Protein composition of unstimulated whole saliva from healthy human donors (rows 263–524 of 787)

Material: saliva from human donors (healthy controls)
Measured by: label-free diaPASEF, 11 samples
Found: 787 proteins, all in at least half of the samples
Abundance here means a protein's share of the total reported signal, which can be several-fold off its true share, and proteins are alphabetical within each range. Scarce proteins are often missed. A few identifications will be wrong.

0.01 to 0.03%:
ACTN1 Alpha-actinin-1
ACTR2 Actin-related protein 2
ACTR3 Actin-related protein 3
ADH7 All-trans-retinol dehydrogenase [NAD(+)] ADH7
AFM Afamin
AGT Angiotensinogen
AHCYL1/AHCYL2 S-adenosylhomocysteine hydrolase-like protein 1
AHNAK Neuroblast differentiation-associated protein AHNAK
AHSG Alpha-2-HS-glycoprotein
AK2 Adenylate kinase 2, mitochondrial
AKR1B15/AKR1B10 Aldo-keto reductase family 1 member B15
ALDH1A1 Aldehyde dehydrogenase 1A1
ALDH3A1 Aldehyde dehydrogenase, dimeric NADP-preferring
ALDH9A1 4-trimethylaminobutyraldehyde dehydrogenase
AMBP Protein AMBP
ANXA2/ANXA2P2 Annexin A2
ANXA3 Annexin A3
ANXA5 Annexin A5
APCS Serum amyloid P-component
APOA2 Apolipoprotein A-II
APOA4 Apolipoprotein A-IV
APOD Apolipoprotein D
APOH Beta-2-glycoprotein 1
APRT Adenine phosphoribosyltransferase
ARG1 Arginase-1
ARPC2 Actin-related protein 2/3 complex subunit 2
ARPC3 Actin-related protein 2/3 complex subunit 3
ARPC4 Actin-related protein 2/3 complex subunit 4
ASAH1 Acid ceramidase
BLVRA Biliverdin reductase A
BST1 ADP-ribosyl cyclase/cyclic ADP-ribose hydrolase 2
C2 Complement C2
CA1 Carbonic anhydrase 1
CALU Calumenin
CANX Calnexin
CAPN1 Calpain-1 catalytic subunit
CAPNS1 Calpain small subunit 1
CAPZB F-actin-capping protein subunit beta
CAST Calpastatin
CBR1 Carbonyl reductase [NADPH] 1
CD14 Monocyte differentiation antigen CD14
CD177 CD177 antigen
CD55 Complement decay-accelerating factor
CD59 CD59 glycoprotein
CD5L CD5 antigen-like
CDA Cytidine deaminase
CDC42 Cell division control protein 42 homolog
CDH1 Cadherin-1
CDSN Corneodesmosin
CEACAM8 Cell adhesion molecule CEACAM8
CFH Complement factor H
CFI Complement factor I
CHI3L1 Chitinase-3-like protein 1
CLC Galectin-10
CLCA4 Calcium-activated chloride channel regulator 4
CP Ceruloplasmin
CPE Carboxypeptidase E
CPNE3 Copine-3
CS Citrate synthase, mitochondrial
CTSC Dipeptidyl peptidase 1
CTSL Procathepsin L
CTSZ Cathepsin Z
CYCS Cytochrome c
DDT/DDTL D-dopachrome decarboxylase
DNAJC3 DnaJ homolog subfamily C member 3
DNER Delta and Notch-like epidermal growth factor-related receptor
DPP4 Dipeptidyl peptidase 4
DPP7 Dipeptidyl peptidase 2
DSP Desmoplakin
DYNLL1/DYNLL2 Dynein light chain 1, cytoplasmic
ECM1 Extracellular matrix protein 1
EEF1G Elongation factor 1-gamma
EEF2 Elongation factor 2
EFHD2 EF-hand domain-containing protein D2
ERO1A ERO1-like protein alpha
EVPL Envoplakin
EZR Ezrin
F2 Prothrombin
FAM25C/FAM25A/FAM25G Protein FAM25C
FAM3D Protein FAM3D
FASN Fatty acid synthase
FCGR3B Low affinity immunoglobulin gamma Fc region receptor III-B
FLG Filaggrin
FLNA Filamin-A
FMOD Fibromodulin
FN1 Fibronectin
FOLR1 Folate receptor alpha
FURIN Furin
GANAB Neutral alpha-glucosidase AB
GBP2 Guanylate-binding protein 2
GCA Grancalcin
GGCT Gamma-glutamylcyclotransferase
GLRX Glutaredoxin-1
GNS N-acetylglucosamine-6-sulfatase
GOT1 Aspartate aminotransferase, cytoplasmic
GRB2 Growth factor receptor-bound protein 2
GRN Progranulin
HBD Hemoglobin subunit delta
HCLS1 Hematopoietic lineage cell-specific protein
HDGF Hepatoma-derived growth factor
HEBP2 Heme-binding protein 2
HMGB1 High mobility group protein B1
HNRNPA2B1 Heterogeneous nuclear ribonucleoproteins A2/B1
HPRT1 Hypoxanthine-guanine phosphoribosyltransferase
HRG Histidine-rich glycoprotein
HSPB1 Heat shock protein beta-1
IDH1 Isocitrate dehydrogenase [NADP] cytoplasmic
IGHV3-38 Probable non-functional immunoglobulin heavy variable 3-38
IGHV3-49/IGHV3-73 Immunoglobulin heavy variable 3-49
IGHV5-51 Immunoglobulin heavy variable 5-51
IGKV1-17 Immunoglobulin kappa variable 1-17
IGKV1-39/IGKV1D-39 Immunoglobulin kappa variable 1-39
IGKV2-29/IGKV2D-29 Immunoglobulin kappa variable 2-29
IGKV6-21 Immunoglobulin kappa variable 6-21
IGKV6D-21/IGKV6D-41 Immunoglobulin kappa variable 6D-21
IGLV1-40 Immunoglobulin lambda variable 1-40
IGLV2-14 Immunoglobulin lambda variable 2-14
IGLV3-25 Immunoglobulin lambda variable 3-25
IGLV9-49 Immunoglobulin lambda variable 9-49
IL36A Interleukin-36 alpha
IMPA1 Inositol monophosphatase 1
IQGAP1 Ras GTPase-activating-like protein IQGAP1
ITGAM Integrin alpha-M
ITGB2 Integrin beta-2
ITIH2 Inter-alpha-trypsin inhibitor heavy chain H2
ITIH4 Inter-alpha-trypsin inhibitor heavy chain H4
KLK10 Kallikrein-10
KLK11 Kallikrein-11
KLK13 Kallikrein-13
KNG1 Kininogen-1
KRT16 Keratin, type I cytoskeletal 16
KRT19 Keratin, type I cytoskeletal 19
KRT76 Keratin, type II cytoskeletal 2 oral
KRT78 Keratin, type II cytoskeletal 78
LGALS7 Galectin-7
LMNA Prelamin-A/C
LRRC26 Leucine-rich repeat-containing protein 26
LSP1 Lymphocyte-specific protein 1
MACROH2A1 Core histone macro-H2A.1
MAN1A1 Mannosyl-oligosaccharide 1,2-alpha-mannosidase IA
MDH2 Malate dehydrogenase, mitochondrial
MELTF Melanotransferrin
MMP1 Interstitial collagenase
MNDA Myeloid cell nuclear differentiation antigen
MSLN Mesothelin
MUC16 Mucin-16
MUC5AC Mucin-5AC
MYH9 Myosin-9
MYL12B/MYL12A/MYL9 Myosin regulatory light chain 12B
NAGK N-acetyl-D-glucosamine kinase
NCCRP1 F-box only protein 50
NCF2 Neutrophil cytosol factor 2
NHERF1 Na(+)/H(+) exchange regulatory cofactor NHE-RF1
NME2/NME2P1 Nucleoside diphosphate kinase B
NPC2 NPC intracellular cholesterol transporter 2
NPEPPS/NPEPPSL1 Puromycin-sensitive aminopeptidase
NUCB1 Nucleobindin-1
NUTF2 Nuclear transport factor 2
OLFM4 Olfactomedin-4
PAM Peptidyl-glycine alpha-amidating monooxygenase
PARK7 Parkinson disease protein 7
PCBP1 Poly(rC)-binding protein 1
PDCD6IP Programmed cell death 6-interacting protein
PDIA3 Protein disulfide-isomerase A3
PGLS 6-phosphogluconolactonase
PGLYRP1 Peptidoglycan recognition protein 1
PGM1 Phosphoglucomutase-1
PGM2 Phosphopentomutase
PLG Plasminogen
PNP Purine nucleoside phosphorylase
POTEF POTE ankyrin domain family member F
PPBP Platelet basic protein
PPL Periplakin
PRDX2 Peroxiredoxin-2
PROM1 Prominin-1
PSMA1 Proteasome subunit alpha type-1
PSMA4 Proteasome subunit alpha type-4
PSMA6 Proteasome subunit alpha type-6
PSMA7 Proteasome subunit alpha type-7
PSMB2 Proteasome subunit beta type-2
QSOX1 Sulfhydryl oxidase 1
RAB11A/RAB11B Ras-related protein Rab-11A
RAB14 Ras-related protein Rab-14
RAB5A/RAB5C/RAB5B Ras-related protein Rab-5A
RAN GTP-binding nuclear protein Ran
RAP1B/RAP1A Ras-related protein Rap-1b
RBMX/RBMXL1 RNA-binding motif protein, X chromosome
RETN Resistin
RHOG Rho-related GTP-binding protein RhoG
RNASE2 Non-secretory ribonuclease
RNASET2 Ribonuclease T2
RNH1 Ribonuclease inhibitor
RNPEP Aminopeptidase B
S100A2 Protein S100-A2
SAA2 Serum amyloid A-2 protein
SDCBP Syntenin-1
SDF4 45 kDa calcium-binding protein
SERPINB10 Serpin B10
SERPINB13 Serpin B13
SERPINC1 Antithrombin-III
SERPINF2 Alpha-2-antiplasmin
SH3BGRL Adapter SH3BGRL
SLC25A5/SLC25A6 ADP/ATP translocase 2
SOD1 Superoxide dismutase [Cu-Zn]
SPARCL1 SPARC-like protein 1
SPINK7 Serine protease inhibitor Kazal-type 7
SPINT1 Kunitz-type protease inhibitor 1
SPRR1A Cornifin-A
SPRR2D/SPRR2B Small proline-rich protein 2D
SPTAN1 Spectrin alpha chain, non-erythrocytic 1
STMN1 Stathmin
STOM Stomatin
STX7 Syntaxin-7
TAGLN2 Transgelin-2
TBCA Tubulin-specific chaperone A
TFF1 Trefoil factor 1
TGM1 Protein-glutamine gamma-glutamyltransferase K
THBS1 Thrombospondin-1
TLN1 Talin-1
TMPRSS11D Transmembrane protease serine 11D
TMSB10 Thymosin beta-10
TPP1 Tripeptidyl-peptidase 1
TUBA3C/TUBA3D/TUBA1B/… Tubulin alpha-3C chain
TXNDC17 Thioredoxin domain-containing protein 17
TYMP Thymidine phosphorylase
UBA1 Ubiquitin-like modifier-activating enzyme 1
UBE2D3/UBE2D2 Ubiquitin-conjugating enzyme E2 D3
UBE2N Ubiquitin-conjugating enzyme E2 N
UGP2 UTP--glucose-1-phosphate uridylyltransferase
VASP Vasodilator-stimulated phosphoprotein
VIM Vimentin
YWHAB 14-3-3 protein beta/alpha
ZYX Zyxin

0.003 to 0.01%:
AHCY Adenosylhomocysteinase
ANP32A/ANP32CP Acidic leucine-rich nuclear phosphoprotein 32 family member A
ANXA11 Annexin A11
C4BPA C4b-binding protein alpha chain
CCT8 T-complex protein 1 subunit theta
CHIT1 Chitotriosidase-1
CYBB NADPH oxidase 2
EHD1 EH domain-containing protein 1
GMFG Glia maturation factor gamma
GPX3 Glutathione peroxidase 3
HK3 Hexokinase-3
HLA-B/HLA-H/HLA-A/… HLA class I histocompatibility antigen, B alpha chain
HSP90B1 Endoplasmin
HSPE1 10 kDa heat shock protein, mitochondrial
ILF3 Interleukin enhancer-binding factor 3
IVL Involucrin
MUC1 Mucin-1
NQO2 Ribosyldihydronicotinamide dehydrogenase [quinone]
PLS3 Plastin-3
PODXL Podocalyxin
PSME1 Proteasome activator complex subunit 1
PYCARD Apoptosis-associated speck-like protein containing a CARD
RAB27A Ras-related protein Rab-27A
SERPIND1 Heparin cofactor 2
SERPINF1 Pigment epithelium-derived factor
TMOD3 Tropomodulin-3
TMPO Lamina-associated polypeptide 2, isoform alpha
VSIG10L V-set and immunoglobulin domain-containing protein 10-like
WIPF1 WAS/WASL-interacting protein family member 1